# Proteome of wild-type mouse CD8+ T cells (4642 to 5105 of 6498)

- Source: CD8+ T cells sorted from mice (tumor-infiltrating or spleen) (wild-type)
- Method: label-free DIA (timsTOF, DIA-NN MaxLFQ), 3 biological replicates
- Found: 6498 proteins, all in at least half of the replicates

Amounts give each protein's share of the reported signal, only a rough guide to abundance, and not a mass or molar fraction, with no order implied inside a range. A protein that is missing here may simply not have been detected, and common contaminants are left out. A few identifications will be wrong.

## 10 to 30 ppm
Abcc1 [O35379]; Abhd10 [Q6PE15]; Abhd6 [Q8R2Y0]; Abl2 [Q4JIM5]; Acbd6 [Q9D061]; Accs [A2AIG8]; Acsl1 [P41216]; Actr6 [Q9D864]; Adat1 [Q9JHI2]; Adat3 [Q6PAT0]; Adck1 [Q9D0L4]; Adprm [Q99KS6]; Aff3 [P51827]; Agfg2 [Q80WC7]; Akap10 [O88845]; Akr1e2 [Q9DCT1]; Alg13 [Q9D8C3]; Alg9 [Q8VDI9]; Ampd3 [O08739].
Anapc7 [Q9WVM3]; Ankrd28 [Q505D1]; Ap3m2 [Q8R2R9]; Ap5b1 [Q3TAP4]; Apobec2 [Q9WV35]; Appl2 [Q8K3G9]; Arih2 [Q9Z1K6]; Arl2bp [Q9D385]; Armc6 [Q8BNU0]; Armh3 [Q6PD19]; Arnt [P53762]; Asdurf [A0A494BB10]; Atf2 [P16951]; Atg2b [Q80XK6]; Atp2c1 [Q80XR2]; Atpaf1 [Q811I0]; Atpaf2 [Q91YY4]; Atxn1l [P0C7T6]; B4galt7 [Q8R087].
Bcl10 [Q9Z0H7]; Bcor [Q8CGN4]; Bnip3l [Q9Z2F7]; Brca2 [P97929]; Btbd1 [P58544]; C1galt1 [Q9JJ06]; C2cd5 [Q7TPS5]; Cacul1 [Q8R0X2]; Cant1 [Q8VCF1]; Cars2 [Q8BYM8]; Cbll1 [Q9JIY2]; Ccdc102a [Q3TMW1]; Ccdc127 [Q3TC33]; Ccdc50 [Q810U5]; Ccdc6 [D3YZP9]; Ccdc69 [Q3TCJ8]; Cd74 [P04441]; Cdan1 [Q8CC12]; Cdc37l1 [Q9CZP7].
Cdca7l [Q922M5]; Cdk1 [P11440]; Cdyl2 [Q9D5D8]; Cep350 [E9Q309]; Cfap298 [Q8BL95]; Cfap36 [Q8C6E0]; Ciao3 [Q7TMW6]; Cir1 [Q9DA19]; Ciz1 [Q8VEH2]; Clcn7 [O70496]; Clk1 [P22518]; Clk2 [O35491]; Cmip [Q9D486]; Cnst [Q8CBC4]; Cog3 [Q8CI04]; Cog6 [Q8R3I3]; Commd10 [Q8JZY2]; Commd5 [Q8R395]; Cox15 [Q8BJ03].
Cpm [Q80V42]; Cracr2a [Q3UP38]; Crbn [Q8C7D2]; Creld2 [Q9CYA0]; Csad [Q9DBE0]; Csnk1g2 [Q8BVP5]; Ctbs [Q8R242]; Ctdsp1 [P58466]; Cux1 [P53564]; Cwf19l2 [Q8BG79]; Cxcr4 [P70658]; Cyp20a1 [Q8BKE6]; Cyp2s1 [Q9DBX6]; D3Ertd751e [Q8BGN2]; Dapk3 [O54784]; Dapp1 [Q9QXT1]; Dcun1d5 [Q9CXV9]; Deaf1 [Q9Z1T5]; Dennd1a [Q8K382].
Dgat1 [Q9Z2A7]; Dgke [Q9R1C6]; Dhx33 [Q80VY9]; Dhx40 [Q6PE54]; Dipk1a [Q9D6I7]; Dlg1 [Q811D0]; Dmxl1 [Q6PNC0]; Dnajc15 [Q78YY6]; Dnajc21 [E9Q8D0]; Dph2 [Q9CR25]; Dph6 [Q9CQ28]; Dpy19l3 [Q71B07]; Dusp11 [Q6NXK5]; Dusp12 [Q9D0T2]; E2f4 [Q8R0K9]; Ecsit [Q9QZH6]; Eea1 [Q8BL66]; Eeig1 [Q78T81]; Ehhadh [Q9DBM2].
Ell [O08856]; Elp6 [Q8BK75]; Eral1 [Q9CZU4]; Ergic2 [Q9CR89]; Ess2 [O70279]; Etnk1 [Q9D4V0]; Eurl [Q9D7G4]; Exoc6 [Q8R313]; Eya3 [P97480]; Ezh1 [P70351]; Fah [P35505]; Fam117a [Q7TNF9]; Fam177a1 [Q8BR63]; Fam76a [Q922G2]; Fastkd5 [Q7TMV3]; Fbrs [Q8R089]; Fbxl20 [Q9CZV8]; Fbxo6 [Q9QZN4]; Fig4 [Q91WF7].
Fiz1 [Q9WTJ4]; Focad [A2AKG8]; Fra10ac1 [Q8BP78]; Fundc1 [Q9DB70]; Gaa [P70699]; Gatad1 [Q920S3]; Gcat [O88986]; Gcfc2 [Q8BKT3]; Gfod2 [Q9CYH5]; Gga3 [Q8BMI3]; Gimap6 [Q8K349]; Gipc1 [Q9Z0G0]; Glrx5 [Q80Y14]; Gnpat [P98192]; Golga4 [Q91VW5]; Gpbp1 [Q6NXH3]; Gpr107 [Q8BUV8]; Gpr183 [Q3U6B2]; Gramd2b [Q6PEM6].
Grsf1 [Q8C5Q4]; Gtpbp2 [Q3UJK4]; Gtpbp3 [Q923K4]; Gtpbp8 [Q9CY28]; Gzma [P11032]; H2-T15 [A7VMS2]; Hace1 [Q3U0D9]; Haus8 [Q99L00]; Heca [Q3V1N5]; Herc2 [Q4U2R1]; Hirip3 [Q8BLH7]; Hk2 [O08528]; Hmbox1 [Q8BJA3]; Hps5 [P59438]; Hypk [Q9CR41]; Iap [P03975]; Ifi208 [Q3V3Q4]; Ighmbp2 [P40694]; Il7r [P16872].
Ino80e [D3Z3H0]; Ints14 [Q8R3P6]; Irak1 [Q62406]; Itgb1bp1 [O35671]; Itgb3 [O54890]; Jmjd6 [Q9ERI5]; Kansl3 [A2RSY1]; Kdm5b [Q80Y84]; Kdm5c [P41230]; Kdm6a [O70546]; Kif3b [Q61771]; Kif4 [P33174]; Klc2 [O88448]; Klf3 [Q60980]; Klhl25 [Q8R2P1]; Klhl36 [Q8R124]; Klhl6 [Q6V595]; Kmt2d [Q6PDK2]; Kmt2e [Q3UG20].
Krt19 [P19001]; Lancl2 [Q9JJK2]; Lclat1 [Q3UN02]; Lias [Q99M04]; Lin54 [Q571G4]; Lpp [Q8BFW7]; Lrrc20 [Q8CI70]; Lrrc45 [Q8CIM1]; Lrrc8a [Q80WG5]; Lsg1 [Q3UM18]; Lsm14b [Q8CGC4]; Man1a2 [P39098]; Map3k4 [O08648]; Mapk8 [Q91Y86]; Marchf6 [Q6ZQ89]; Marcks [P26645]; Mark3 [Q03141]; Mcl1 [P97287]; Mcur1 [Q9CXD6].
Mdm1 [Q9D067]; Med13 [Q5SWW4]; Med27 [Q9DB40]; Med6 [Q921D4]; Mettl23 [A2AA28]; Mgmt [P26187]; Mib2 [Q8R516]; Mief1 [Q8BGV8]; Mindy3 [Q9CV28]; Mlx [O08609]; Mnt [O08789]; Mon1a [Q6PDG8]; Mrpl30 [Q9D7N6]; Mrpl57 [Q9CQF8]; Mrps10 [Q80ZK0]; Mtmr2 [Q9Z2D1]; Mtss1 [Q8R1S4]; Myo1c [Q9WTI7]; Mzb1 [Q9D8I1].
Naa20 [P61600]; Nadk [P58058]; Nadsyn1 [Q711T7]; Nbas [E9Q411]; Ncapd2 [Q8K2Z4]; Ncapg [E9PWG6]; Ncaph2 [Q8BSP2]; Nccrp1 [G3X9C2]; Ncf4 [P97369]; Nde1 [Q9CZA6]; Ndufaf6 [A2AIL4]; Necap1 [Q9CR95]; Nepro [Q8R2U2]; Niban1 [Q3UW53]; Nkiras2 [Q9CR56]; Nkrf [Q8BY02]; Nlrx1 [Q3TL44]; Nmral1 [Q8K2T1]; Nrde2 [Q80XC6].
Nubpl [Q9CWD8]; Nufip2 [Q5F2E7]; Obscn [A2AAJ9]; Orc3 [Q9JK30]; Oxnad1 [Q8VE38]; Pafah1b2 [Q61206]; Pak3 [Q61036]; Pals2 [Q9JLB0]; Parp4 [E9PYK3]; Pbx2 [O35984]; Pcgf5 [Q3UK78]; Pcyt1a [P49586]; Pdp2 [Q504M2]; Pdzd11 [Q9CZG9]; Peak1 [Q69Z38]; Pelo [Q80X73]; Pex16 [Q91XC9]; Pfdn1 [Q9CWM4]; Pfdn5 [Q9WU28].
Pfdn6 [Q03958]; Phactr4 [Q501J7]; Phc2 [Q9QWH1]; Pi4kb [Q8BKC8]; Pias4 [Q9JM05]; Pip5k1c [O70161]; Pkn2 [Q8BWW9]; Pkp1 [P97350]; Plcg2 [Q8CIH5]; Plekha5 [E9Q6H8]; Plekhg2 [Q6KAU7]; Plekho1 [Q9JIY0]; Pnisr [A2AJT4]; Pnliprp1 [Q5BKQ4]; Poc1b [Q8BHD1]; Polg2 [Q9QZM2]; Poll [Q9QXE2]; Pot1 [Q91WC1]; Pot1b [H7BX60].
Ppp2r3c [Q9JK24]; Ppp4r1 [Q8K2V1]; Prdm10 [Q3UTQ7]; Prim1 [P20664]; Prkag2 [Q91WG5]; Prkci [Q62074]; Prr14l [E9Q7C4]; Prss34 [Q80UR4]; Prss3b [Q9CPN9]; Psmb5 [O55234]; Psme4 [Q5SSW2]; Ptpn4 [Q9WU22]; Q3TTL0 (Uncharacterized protein C3orf38 homolog); R3hcc1l [Q8BJM3]; Rab2b [P59279]; Rab3d [P35276]; Rab5if [Q9CQT9]; Rabepk [Q8VCH5]; Rabgap1l [A6H6A9].
Rad54l2 [Q99NG0]; Ralgapa1 [Q6GYP7]; Ralgapb [Q8BQZ4]; Ramac [Q9CQY2]; Rara [P11416]; Rbsn [Q80Y56]; Rfxap [Q8VCG9]; Rgl2 [Q61193]; Rhbdd1 [Q8BHC7]; Rictor [Q6QI06]; Riok3 [Q9DBU3]; Rmnd1 [Q8CI78]; Rmnd5a [Q80YQ8]; Rnf169 [E9Q7F2]; Rnf170 [Q8CBG9]; Rpap1 [Q80TE0]; Rprd1a [Q8VDS4]; S1pr1 [O08530]; Samd1 [D3YXK1].
Sbf2 [E9PXF8]; Sdf2 [Q9DCT5]; Sec24a [Q3U2P1]; Sec24d [Q6NXL1]; Secisbp2 [Q3U1C4]; Secisbp2l [Q6A098]; Sema4b [Q62179]; Setdb2 [Q8C267]; Shprh [Q7TPQ3]; Sike1 [Q9CPR7]; Sil1 [Q9EPK6]; Sin3b [Q62141]; Sla2 [Q8R4L0]; Slain1 [Q68FF7]; Slc15a4 [Q91W98]; Slc25a15 [Q9WVD5]; Slc25a17 [O70579]; Slc25a40 [Q8BGP6]; Slc25a42 [Q8R0Y8].
Slc25a45 [Q8CFJ7]; Slc25a46 [Q9CQS4]; Slc29a1 [Q9JIM1]; Slc30a5 [Q8R4H9]; Slc35e1 [Q8CD26]; Slc38a1 [Q8K2P7]; Slc38a10 [Q5I012]; Slc4a2 [P13808]; Slc9a1 [Q61165]; Slc9a6 [A1L3P4]; Slfn2 [Q9Z0I6]; Slx4 [Q6P1D7]; Smarcad1 [Q04692]; Smyd5 [Q3TYX3]; Snupn [Q80W37]; Snx15 [Q91WE1]; Snx19 [Q6P4T1]; Snx20 [Q9D2Y5]; Snx4 [Q91YJ2].
Sp1 [O89090]; Spart [Q8R1X6]; Spast [Q9QYY8]; Spryd7 [Q3TFQ1]; Srgap2 [Q91Z67]; Ss18 [Q62280]; St3gal1 [P54751]; Stim2 [P83093]; Stx18 [Q8VDS8]; Stx2 [Q00262]; Sun1 [Q9D666]; Supt3 [Q8BVY4]; Swap70 [Q6A028]; Syvn1 [Q9DBY1]; Tab2 [Q99K90]; Taf3 [Q5HZG4]; Taf7 [Q9R1C0]; Tarbp1 [E9Q368]; Tarbp2 [P97473].
Tatdn2 [B7ZNL9]; Tbc1d20 [Q9D9I4]; Tbc1d2b [Q3U0J8]; Tbc1d8b [A3KGB4]; Tbc1d9b [Q5SVR0]; Tbx21 [Q9JKD8]; Tchp [Q3TVW5]; Tcirg1 [Q9JHF5]; Tdg [P56581]; Tdrd3 [Q91W18]; Terf1 [P70371]; Tf [Q921I1]; Tfb1m [Q8JZM0]; Tgs1 [Q923W1]; Timmdc1 [Q8BUY5]; Tle4 [Q62441]; Tm6sf1 [P58749]; Tm9sf1 [Q9DBU0]; Tmbim6 [Q9D2C7].
Tmem115 [Q9WUH1]; Tmem126b [Q9D1R1]; Tmem131l [Q3U3D7]; Tmem222 [Q8BVA2]; Tmem245 [B1AZA5]; Tmem259 [Q8CIV2]; Tmem41a [Q9D8U2]; Tmem63a [Q91YT8]; Tmsb4x [P20065]; Tmt1a [Q8C6B0]; Tmub1 [Q9JMG3]; Tnks1bp1 [P58871]; Tnrc6c [Q3UHC0]; Tpm1 [P58771]; Traf3 [Q60803]; Trafd1 [Q3UDK1]; Trim59 [Q922Y2]; Trit1 [Q80UN9]; Tsen54 [Q8C2A2].
Ttc3 [O88196]; Tubb6 [Q922F4]; Txndc15 [Q6P6J9]; Txnip [Q8BG60]; Tyk2 [Q9R117]; Ubap1 [Q8BH48]; Ube2b [P63147]; Ube2o [Q6ZPJ3]; Ubl3 [Q9Z2M6]; Ubn1 [Q4G0F8]; Ufsp2 [Q99K23]; Unk [Q8BL48]; Unkl [Q5FWH2]; Urgcp [Q5NCI0]; Uri1 [Q3TLD5]; Usp28 [Q5I043]; Uvrag [Q8K245]; Uvssa [Q9D479]; Vps13d [B1ART2].
Vps37a [Q8CHS8]; Vps53 [Q8CCB4]; Wdfy4 [E9Q2M9]; Wdr41 [Q3UDP0]; Wdr90 [Q6ZPG2]; Wwp2 [Q9DBH0]; Yaf2 [Q99LW6]; Zbtb1 [Q91VL9]; Zc3h7b [F8VPP8]; Zcrb1 [Q9CZ96]; Zdhhc18 [Q5Y5T2]; Zdhhc3 [Q8R173]; Zer1 [Q80ZJ6]; Zfand2b [Q91X58]; Zfp407 [G3UVV3]; Zfp62 [Q8C827]; Zfp809 [G3X9G7]; Zfp825 [A0A1Y7VK00]; Zfp831 [A2ADM8].
Zfx [P17012]; Zmiz2 [Q8CIE2]; Zmym3 [Q9JLM4]; Znf263 [Q8CF60]; Znf280d [Q68FE8]; Znf330 [Q922H9]; Znf668 [Q8K2R5]; Znhit6 [Q3UFB2].